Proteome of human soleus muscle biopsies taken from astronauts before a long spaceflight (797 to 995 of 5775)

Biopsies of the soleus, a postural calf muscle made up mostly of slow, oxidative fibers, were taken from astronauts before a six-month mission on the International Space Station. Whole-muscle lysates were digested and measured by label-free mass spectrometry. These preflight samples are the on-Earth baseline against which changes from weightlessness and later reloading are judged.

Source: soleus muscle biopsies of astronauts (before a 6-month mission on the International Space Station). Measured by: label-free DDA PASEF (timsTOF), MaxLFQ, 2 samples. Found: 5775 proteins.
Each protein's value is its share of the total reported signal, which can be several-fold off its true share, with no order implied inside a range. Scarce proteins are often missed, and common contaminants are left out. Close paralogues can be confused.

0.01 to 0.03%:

| Symbol | Description |
| --- | --- |
| ACOT13 | Acyl-coenzyme A thioesterase 13 |
| ACSS1 | Acetyl-coenzyme A synthetase 2-like, mitochondrial |
| ADH1B | All-trans-retinol dehydrogenase [NAD(+)] ADH1B |
| ADPRHL1 | Inactive ADP-ribosyltransferase ARH2 |
| AHCTF1 | Protein ELYS |
| AKAP1 | A-kinase anchor protein 1, mitochondrial |
| ALDH6A1 | Methylmalonate-semialdehyde/malonate-semialdehyde dehydrogenase [acylating], mitochondrial |
| ALPK3 | Alpha-protein kinase 3 |
| ANXA1 | Annexin A1 |
| AP4M1 | AP-4 complex subunit mu-1 |
| ARMCX3 | Armadillo repeat-containing X-linked protein 3 |
| ATP5MF | ATP synthase F(0) complex subunit f, mitochondrial |
| BANF1 | Barrier-to-autointegration factor |
| BCAT2 | Branched-chain-amino-acid aminotransferase, mitochondrial |
| C3 | Complement C3 |
| CAMK2D | Calcium/calmodulin-dependent protein kinase type II subunit delta |
| CCDC6 | Coiled-coil domain-containing protein 6 |
| CCDC88A | Girdin |
| CCT3 | T-complex protein 1 subunit gamma |
| CCT8 | T-complex protein 1 subunit theta |
| CD46 | Membrane cofactor protein |
| CDH13 | Cadherin-13 |
| CEFIP | Cardiac-enriched FHL2-interacting protein |
| CEP170 | Centrosomal protein of 170 kDa |
| CEP55 | Centrosomal protein of 55 kDa |
| CHMP7 | Charged multivesicular body protein 7 |
| CHPF2 | Chondroitin sulfate glucuronyltransferase |
| CHTF18 | Chromosome transmission fidelity protein 18 homolog |
| CIRBP | Cold-inducible RNA-binding protein |
| CLTCL1 | Clathrin heavy chain 2 |
| COL6A1 | Collagen alpha-1(VI) chain |
| COPS2 | COP9 signalosome complex subunit 2 |
| COQ5 | 2-methoxy-6-polyprenyl-1,4-benzoquinol methylase, mitochondrial |
| COQ7 | NADPH-dependent 3-demethoxyubiquinone 3-hydroxylase, mitochondrial |
| CRLF3 | Cytokine receptor-like factor 3 |
| CRYBG3 | Very large A-kinase anchor protein |
| CZIB | CXXC motif containing zinc binding protein |
| DCAF16 | DDB1- and CUL4-associated factor 16 |
| DDHD1 | Phospholipase DDHD1 |
| DMAC2L | ATP synthase subunit s, mitochondrial |
| DNAAF10 | Dynein axonemal assembly factor 10 |
| DPYSL2 | Dihydropyrimidinase-related protein 2 |
| DPYSL3 | Dihydropyrimidinase-related protein 3 |
| DYSF | Dysferlin |
| EEF1G | Elongation factor 1-gamma |
| EHBP1 | EH domain-binding protein 1 |
| EHMT1 | Histone-lysine N-methyltransferase EHMT1 |
| EIF1/EIF1B | Eukaryotic translation initiation factor 1 |
| EIF3F | Eukaryotic translation initiation factor 3 subunit F |
| EIF3J | Eukaryotic translation initiation factor 3 subunit J |
| EIF4A2 | Eukaryotic initiation factor 4A-II |
| EML1 | Echinoderm microtubule-associated protein-like 1 |
| EPB41 | Protein 4.1 |
| EPB41L5 | Band 4.1-like protein 5 |
| FAHD1 | Oxaloacetate tautomerase FAHD1, mitochondrial |
| FCSK | L-fucose kinase |
| FGD4 | FYVE, RhoGEF and PH domain-containing protein 4 |
| FKBP1A | Peptidyl-prolyl cis-trans isomerase FKBP1A |
| FLOT2 | Flotillin-2 |
| FRYL | Protein furry homolog-like |
| FTL | Ferritin light chain |
| GBE1 | 1,4-alpha-glucan-branching enzyme |
| GCSH | Glycine cleavage system H protein, mitochondrial |
| GFM1 | Elongation factor G, mitochondrial |
| GHITM | Growth hormone-inducible transmembrane protein |
| GLRX | Glutaredoxin-1 |
| GNE | Bifunctional UDP-N-acetylglucosamine 2-epimerase/N-acetylmannosamine kinase |
| GRK2 | Beta-adrenergic receptor kinase 1 |
| H1-0 | Histone H1.0 |
| HBG1 | Hemoglobin subunit gamma-1 |
| HBS1L | HBS1-like protein |
| HINT2 | Adenosine 5'-monophosphoramidase HINT2 |
| HNRNPA2B1 | Heterogeneous nuclear ribonucleoproteins A2/B1 |
| HPX | Hemopexin |
| HSD17B10 | 3-hydroxyacyl-CoA dehydrogenase type-2 |
| HSPG2 | Basement membrane-specific heparan sulfate proteoglycan core protein |
| ICE2 | Little elongation complex subunit 2 |
| IDH3B | Isocitrate dehydrogenase [NAD] subunit beta, mitochondrial |
| IGF2R | Cation-independent mannose-6-phosphate receptor |
| IGHM | Immunoglobulin heavy constant mu |
| IGKV2-28/IGKV2D-28 | Immunoglobulin kappa variable 2-28 |
| IMPA1 | Inositol monophosphatase 1 |
| KCMF1 | E3 ubiquitin-protein ligase KCMF1 |
| KIF21A | Kinesin-like protein KIF21A |
| KIRREL1 | Kin of IRRE-like protein 1 |
| KNTC1 | Kinetochore-associated protein 1 |
| KPNB1 | Importin subunit beta-1 |
| LAP3 | Cytosol aminopeptidase |
| LRRC47 | Leucine-rich repeat-containing protein 47 |
| MAST4 | Microtubule-associated serine/threonine-protein kinase 4 |
| MCM3 | DNA replication licensing factor MCM3 |
| MCMBP | Mini-chromosome maintenance complex-binding protein |
| MECR | Enoyl-[acyl-carrier-protein] reductase, mitochondrial |
| MFF | Mitochondrial fission factor |
| MICAL3 | [F-actin]-monooxygenase MICAL3 |
| MLX | Max-like protein X |
| MORC2 | ATPase MORC2 |
| MRPS7 | Small ribosomal subunit protein uS7m |
| MSN | Moesin |
| MT-ATP6 | ATP synthase F(0) complex subunit a |
| MT-ND5 | NADH-ubiquinone oxidoreductase chain 5 |
| MTHFD1 | C-1-tetrahydrofolate synthase, cytoplasmic |
| MTX2 | Metaxin-2 |
| MXRA7 | Matrix-remodeling-associated protein 7 |
| MYL6 | Myosin light polypeptide 6 |
| NAPA | Alpha-soluble NSF attachment protein |
| NCKAP1 | Nck-associated protein 1 |
| NCOA2 | Nuclear receptor coactivator 2 |
| NDUFA3 | NADH dehydrogenase [ubiquinone] 1 alpha subcomplex subunit 3 |
| NDUFAF2 | NADH dehydrogenase [ubiquinone] 1 alpha subcomplex assembly factor 2 |
| NDUFV3 | NADH dehydrogenase [ubiquinone] flavoprotein 3, mitochondrial |
| NOP16 | Nucleolar protein 16 |
| NSUN5 | 28S rRNA (cytosine-C(5))-methyltransferase |
| NUDC | Nuclear migration protein nudC |
| ORAI1 | Calcium release-activated calcium channel protein 1 |
| PACSIN3 | Protein kinase C and casein kinase substrate in neurons protein 3 |
| PANK4 | 4'-phosphopantetheine phosphatase |
| PBK | Lymphokine-activated killer T-cell-originated protein kinase |
| PC | Pyruvate carboxylase, mitochondrial |
| PCBD2 | Pterin-4-alpha-carbinolamine dehydratase 2 |
| PFDN1 | Prefoldin subunit 1 |
| PGP | Glycerol-3-phosphate phosphatase |
| PHGDH | D-3-phosphoglycerate dehydrogenase |
| PHKG1 | Phosphorylase b kinase gamma catalytic chain, skeletal muscle/heart isoform |
| PHLDB1 | Pleckstrin homology-like domain family B member 1 |
| PIP5K1C | Phosphatidylinositol 4-phosphate 5-kinase type-1 gamma |
| PLGRKT | Plasminogen receptor (KT) |
| PODXL | Podocalyxin |
| POMGNT1 | Protein O-linked-mannose beta-1,2-N-acetylglucosaminyltransferase 1 |
| PPA2 | Inorganic pyrophosphatase 2, mitochondrial |
| PPIF | Peptidyl-prolyl cis-trans isomerase F, mitochondrial |
| PPP1R12A | Protein phosphatase 1 regulatory subunit 12A |
| PRKACA | cAMP-dependent protein kinase catalytic subunit alpha |
| PRRC2A | Protein PRRC2A |
| PRRC2C | Protein PRRC2C |
| PSMA1 | Proteasome subunit alpha type-1 |
| PSMA5 | Proteasome subunit alpha type-5 |
| PSMA7 | Proteasome subunit alpha type-7 |
| PSMB7 | Proteasome subunit beta type-7 |
| PSMC4 | 26S proteasome regulatory subunit 6B |
| PSMD6 | 26S proteasome non-ATPase regulatory subunit 6 |
| PTGES2 | Prostaglandin E synthase 2 |
| PTK7 | Inactive tyrosine-protein kinase 7 |
| PTPRM | Receptor-type tyrosine-protein phosphatase mu |
| PYGL | Glycogen phosphorylase, liver form |
| RABGAP1 | Rab GTPase-activating protein 1 |
| RAPH1 | Ras-associated and pleckstrin homology domains-containing protein 1 |
| RIDA | 2-iminobutanoate/2-iminopropanoate deaminase |
| RNH1 | Ribonuclease inhibitor |
| RPL18 | Large ribosomal subunit protein eL18 |
| RPL23A | Large ribosomal subunit protein uL23 |
| RPL37A | Large ribosomal subunit protein eL43 |
| RPL5 | Large ribosomal subunit protein uL18 |
| RPS6KA3 | Ribosomal protein S6 kinase alpha-3 |
| RRAGA/RRAGB | Ras-related GTP-binding protein A |
| S100A10 | Protein S100-A10 |
| SAR1B | Small COPII coat GTPase SAR1B |
| SCFD1 | Sec1 family domain-containing protein 1 |
| SEPTIN6 | Septin-6 |
| SLC39A10 | Zinc transporter ZIP10 |
| SLC7A1 | High affinity cationic amino acid transporter 1 |
| SLMAP | Sarcolemmal membrane-associated protein |
| SMC2 | Structural maintenance of chromosomes protein 2 |
| SNTB2 | Beta-2-syntrophin |
| SNX1 | Sorting nexin-1 |
| SORBS1 | Sorbin and SH3 domain-containing protein 1 |
| SPAG9 | C-Jun-amino-terminal kinase-interacting protein 4 |
| SPR | Sepiapterin reductase |
| SPTLC2 | Serine palmitoyltransferase 2 |
| SRCAP | Helicase SRCAP |
| SUPT16H | FACT complex subunit SPT16 |
| SVIL | Supervillin |
| SYNJ1 | Synaptojanin-1 |
| TACC1 | Transforming acidic coiled-coil-containing protein 1 |
| TACO1 | Translational activator of cytochrome c oxidase 1 |
| TERF2IP | Telomeric repeat-binding factor 2-interacting protein 1 |
| THOC7 | THO complex subunit 7 |
| TLN1 | Talin-1 |
| TMEM38A | Trimeric intracellular cation channel type A |
| TMT1A | Thiol S-methyltransferase TMT1A |
| TP53BP1 | TP53-binding protein 1 |
| TPM4 | Tropomyosin 4 |
| TRAPPC1 | Trafficking protein particle complex subunit 1 |
| TRIM28 | Transcription intermediary factor 1-beta |
| TRIOBP | TRIO and F-actin-binding protein |
| TRMT10C | tRNA methyltransferase 10 homolog C |
| TSC2 | Tuberin |
| TTC27 | Tetratricopeptide repeat protein 27 |
| TXLNB | Beta-taxilin |
| UBE2N/UBE2NL | Ubiquitin-conjugating enzyme E2 N |
| UBE2V1 | Ubiquitin-conjugating enzyme E2 variant 1 |
| UBE3A | Ubiquitin-protein ligase E3A |
| USE1 | Vesicle transport protein USE1 |
| VAPA | Vesicle-associated membrane protein-associated protein A |
| VIPAS39 | Spermatogenesis-defective protein 39 homolog |
| WASH3P/WASH2P/WASHC1 | Putative WAS protein family homolog 3 |
| WDR1 | WD repeat-containing protein 1 |
| XPNPEP1 | Xaa-Pro aminopeptidase 1 |
| YARS1 | Tyrosine--tRNA ligase, cytoplasmic |